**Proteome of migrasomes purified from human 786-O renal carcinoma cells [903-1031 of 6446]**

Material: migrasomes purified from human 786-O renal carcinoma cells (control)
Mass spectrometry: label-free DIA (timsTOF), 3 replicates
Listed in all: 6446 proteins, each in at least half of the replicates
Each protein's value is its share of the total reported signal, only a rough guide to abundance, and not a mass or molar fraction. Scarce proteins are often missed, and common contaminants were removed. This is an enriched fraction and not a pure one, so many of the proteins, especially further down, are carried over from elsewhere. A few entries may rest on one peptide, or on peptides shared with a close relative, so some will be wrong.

Gene name,Description,Amount (%)
MGAT4B,"Alpha-1,3-mannosyl-glycoprotein 4-beta-N-acetylglucosaminyltransferase B",0.025
NDUFS8,"NADH dehydrogenase [ubiquinone] iron-sulfur protein 8, mitochondrial",0.025
SLC4A2,Anion exchange protein 2,0.025
IST1,IST1 homolog,0.025
ECHS1,"Enoyl-CoA hydratase, mitochondrial",0.025
SQSTM1,Sequestosome-1,0.025
APOE,Apolipoprotein E,0.025
ARPC5L,Actin-related protein 2/3 complex subunit 5-like protein,0.025
CYB561D2,Transmembrane reductase CYB561D2,0.025
KHDRBS1,"KH domain-containing, RNA-binding, signal transduction-associated protein 1",0.025
AGPAT1,1-acyl-sn-glycerol-3-phosphate acyltransferase alpha,0.025
SAR1A,Small COPII coat GTPase SAR1A,0.025
VANGL1,Vang-like protein 1,0.025
RPS6,Small ribosomal subunit protein eS6,0.025
TMED5,Transmembrane emp24 domain-containing protein 5,0.025
PARVA,Alpha-parvin,0.025
TBCA,Tubulin-specific chaperone A,0.025
OXA1L,Mitochondrial inner membrane protein OXA1L,0.025
POR,NADPH--cytochrome P450 reductase,0.025
FAM136A,Protein FAM136A,0.025
CD9,CD9 antigen,0.025
MIGA2,Mitoguardin 2,0.025
MTPAP,"Poly(A) RNA polymerase, mitochondrial",0.025
GYS1,"Glycogen [starch] synthase, muscle",0.024
HPRT1,Hypoxanthine-guanine phosphoribosyltransferase,0.024
EPRS1,Bifunctional glutamate/proline--tRNA ligase,0.024
ARPC1A,Actin-related protein 2/3 complex subunit 1A,0.024
CISD1,CDGSH iron-sulfur domain-containing protein 1,0.024
CEMIP2,Cell surface hyaluronidase CEMIP2,0.024
PFKM,"ATP-dependent 6-phosphofructokinase, muscle type",0.024
TNFAIP2,Tumor necrosis factor alpha-induced protein 2,0.024
ERMP1,Endoplasmic reticulum metallopeptidase 1,0.024
HSPA6,Heat shock 70 kDa protein 6,0.024
SNTB1,Beta-1-syntrophin,0.024
DPYSL3,Dihydropyrimidinase-related protein 3,0.024
PTPRF,Receptor-type tyrosine-protein phosphatase F,0.024
NNMT,Nicotinamide N-methyltransferase,0.024
TRIM25,E3 ubiquitin/ISG15 ligase TRIM25,0.024
RAB5C,Ras-related protein Rab-5C,0.024
PSMD7,26S proteasome non-ATPase regulatory subunit 7,0.024
ACO2,"Aconitate hydratase, mitochondrial",0.024
SNX9,Sorting nexin-9,0.024
MMS19,MMS19 nucleotide excision repair protein homolog,0.024
DIABLO,Diablo IAP-binding mitochondrial protein,0.024
TUBB2A/TUBB2B,Tubulin beta-2A chain,0.024
SEC61A2,Protein transport protein Sec61 subunit alpha isoform 2,0.024
CYRIB,CYFIP-related Rac1 interactor B,0.024
ABHD12,Lysophosphatidylserine lipase ABHD12,0.024
CPOX,"Oxygen-dependent coproporphyrinogen-III oxidase, mitochondrial",0.024
DYNC1LI2,Cytoplasmic dynein 1 light intermediate chain 2,0.024
MRPL12,Large ribosomal subunit protein bL12m,0.024
PDHB,"Pyruvate dehydrogenase E1 component subunit beta, mitochondrial",0.024
SLC1A4,Neutral amino acid transporter A,0.024
RRM1,Ribonucleoside-diphosphate reductase large subunit,0.024
SELENOT,Thioredoxin reductase-like selenoprotein T,0.024
PDCD10,Programmed cell death protein 10,0.024
TES,Testin,0.024
UBE2L3,Ubiquitin-conjugating enzyme E2 L3,0.024
DYNC1I2,Cytoplasmic dynein 1 intermediate chain 2,0.024
PTPRJ,Receptor-type tyrosine-protein phosphatase eta,0.024
TACO1,Translational activator of cytochrome c oxidase 1,0.024
MTPN,Myotrophin,0.024
DDX21,Nucleolar RNA helicase 2,0.024
GNA13,Guanine nucleotide-binding protein subunit alpha-13,0.024
SEL1L,Protein sel-1 homolog 1,0.024
GALNT10,Polypeptide N-acetylgalactosaminyltransferase 10,0.024
PCBP1,Poly(rC)-binding protein 1,0.023
GRSF1,G-rich sequence factor 1,0.023
GSTK1,Glutathione S-transferase kappa 1,0.023
ATAD3B,ATPase family AAA domain-containing protein 3B,0.023
SDHC,"Succinate dehydrogenase cytochrome b560 subunit, mitochondrial",0.023
PC,"Pyruvate carboxylase, mitochondrial",0.023
FARSA,Phenylalanine--tRNA ligase alpha subunit,0.023
LIMA1,LIM domain and actin-binding protein 1,0.023
EIF4G1,Eukaryotic translation initiation factor 4 gamma 1,0.023
CLTA,Clathrin light chain A,0.023
AP2A1,AP-2 complex subunit alpha-1,0.023
DIP2B,Disco-interacting protein 2 homolog B,0.023
IMPDH2,Inosine-5'-monophosphate dehydrogenase 2,0.023
DNAJA2,DnaJ homolog subfamily A member 2,0.023
CAMK2D,Calcium/calmodulin-dependent protein kinase type II subunit delta,0.023
NAP1L4,Nucleosome assembly protein 1-like 4,0.023
USP5,Ubiquitin carboxyl-terminal hydrolase 5,0.023
S100A11,Protein S100-A11,0.023
SACM1L,Phosphatidylinositol-3-phosphatase SAC1,0.023
ECI2,Enoyl-CoA delta isomerase 2,0.023
GCAT,"2-amino-3-ketobutyrate coenzyme A ligase, mitochondrial",0.023
ZW10,Centromere/kinetochore protein zw10 homolog,0.023
PLIN3,Perilipin-3,0.023
PAK4,Serine/threonine-protein kinase PAK 4,0.023
MYO10,Unconventional myosin-X,0.023
STXBP1,Syntaxin-binding protein 1,0.023
SLC25A10,Mitochondrial dicarboxylate carrier,0.023
SET,Protein SET,0.023
TOR1A,Torsin-1A,0.023
APOL1,Apolipoprotein L1,0.023
LASP1,LIM and SH3 domain protein 1,0.023
PTDSS2,Phosphatidylserine synthase 2,0.023
NT5DC3,5'-nucleotidase domain-containing protein 3,0.023
PCNA,Proliferating cell nuclear antigen,0.023
SUPV3L1,"ATP-dependent RNA helicase SUPV3L1, mitochondrial",0.023
HNRNPAB,Heterogeneous nuclear ribonucleoprotein A/B,0.023
UQCC2,Ubiquinol-cytochrome c reductase complex assembly factor 2,0.023
MRPS35,Small ribosomal subunit protein mS35,0.023
LPP,Lipoma-preferred partner,0.023
CSNK2A2,Casein kinase II subunit alpha',0.022
EIF4G2,Eukaryotic translation initiation factor 4 gamma 2,0.022
FADD,FAS-associated death domain protein,0.022
EMC7,Endoplasmic reticulum membrane protein complex subunit 7,0.022
PLXNA1,Plexin-A1,0.022
TTYH3,Protein tweety homolog 3,0.022
CAVIN1,Caveolae-associated protein 1,0.022
EIF3D,Eukaryotic translation initiation factor 3 subunit D,0.022
CPT2,"Carnitine O-palmitoyltransferase 2, mitochondrial",0.022
G3BP1,Ras GTPase-activating protein-binding protein 1,0.022
C1GALT1,Glycoprotein-N-acetylgalactosamine 3-beta-galactosyltransferase 1,0.022
MT1E,Metallothionein-1E,0.022
GADD45GIP1,Large ribosomal subunit protein mL64,0.022
PTRH2,"Peptidyl-tRNA hydrolase 2, mitochondrial",0.022
WARS2,"Tryptophan--tRNA ligase, mitochondrial",0.022
BPNT2,"Golgi-resident adenosine 3',5'-bisphosphate 3'-phosphatase",0.022
CKAP5,Cytoskeleton-associated protein 5,0.022
AURKB,Aurora kinase B,0.022
FSTL1,Follistatin-related protein 1,0.022
CA12,Carbonic anhydrase 12,0.022
TSFM,"Elongation factor Ts, mitochondrial",0.022
NIPSNAP1,Protein NipSnap homolog 1,0.022
ABCE1,ATP-binding cassette sub-family E member 1,0.022
NT5E,5'-nucleotidase,0.022